**RCJMB04_11a23 – small monomeric GTPase, Gallus gallus**

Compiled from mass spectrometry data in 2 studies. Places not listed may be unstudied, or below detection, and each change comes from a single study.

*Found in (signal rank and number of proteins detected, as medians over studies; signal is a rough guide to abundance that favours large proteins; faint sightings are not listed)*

  breast muscle — rank 72 of 1300 (1 study)
  chondrogenic micromass culture — rank 1700 of 5900 (1 study)

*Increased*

  chondrogenic micromass cultures from chicken embryonic limb bud chondroprogenitor cells | day 15 vs day 1 of chondrogenic culture | 2x (n=3)
  chondrogenic micromass cultures from chicken embryonic limb bud chondroprogenitor cells | day 6 vs day 1 of chondrogenic culture | 1.8x (n=3)